== crq (Protein croquemort) in Drosophila melanogaster ==

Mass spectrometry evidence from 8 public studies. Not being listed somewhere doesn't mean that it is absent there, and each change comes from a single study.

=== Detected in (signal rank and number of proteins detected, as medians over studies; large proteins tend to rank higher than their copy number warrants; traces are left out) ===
• larva [rank 1000 of 5100 (2 studies, 250 to 1800)]
• prepupa [rank 1700 of 6900 (1 study)]
• midgut [rank 1000 of 1900 (2 studies, 930 to 1100)]
• flight muscle [rank 1400 of 2200 (1 study)]
• head [rank 3700 of 5800 (2 studies, 3500 to 3900)]

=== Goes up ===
• fat body of third instar Drosophila melanogaster larvae; POLγ exonuclease-deficient mtDNA mutator vs tamas wild-type control: 2.3× (n=4)

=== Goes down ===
• dissected guts of adult male Drosophila melanogaster; P. entomophila infection (6 h) vs uninfected: 2.5× (n=5)
• dissected guts of adult male Drosophila melanogaster; P. entomophila infection (16 h) vs uninfected: 4.3× (n=5)
• dissected guts of adult female Drosophila melanogaster; P. entomophila infection (16 h) vs uninfected: 8.2× (n=5)